# yfhB (Uncharacterized isomerase YfhB), Bacillus subtilis

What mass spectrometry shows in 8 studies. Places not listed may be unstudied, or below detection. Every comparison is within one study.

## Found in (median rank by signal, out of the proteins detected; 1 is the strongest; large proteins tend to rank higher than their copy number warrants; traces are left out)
pellicle biofilm; #490 of 2500 (1 study)
spores and germinating cells; #430 of 1500 (1 study)
cultured cells; #830 of 1700 (4 studies, 310 to 1200)
spores; #740 of 1300 (1 study)

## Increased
3% ethanol (60 min) vs untreated — Bacillus subtilis PY79 wild-type cells — 3.1x (n=3)
3% ethanol (60 min) vs untreated, in stressosome deletion strain — Bacillus subtilis PY79 cells with clean deletion of rsbRA-rsbS and all other stressosome components — 2.2x (n=3)
transition phase vs late exponential phase, wild type — Bacillus subtilis 168 cells grown in LB — 2.7x (n=4)
transition phase vs late exponential phase, ymcA deletion — Bacillus subtilis 168 cells grown in LB — 2.8x (n=4)
transition phase vs late exponential phase, (p)ppGpp0 mutant — Bacillus subtilis 168 cells grown in LB — 2.1x (n=4)
20 h vs 8 h of biofilm growth — pellicle biofilm of Bacillus subtilis NCIB 3610 — 2.4x (n=3)
32 h vs 8 h of biofilm growth — pellicle biofilm of Bacillus subtilis NCIB 3610 — 2.4x (n=3)

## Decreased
ymcA deletion vs wild type, late exponential phase — Bacillus subtilis 168 cells grown in LB — 5.1x (n=4)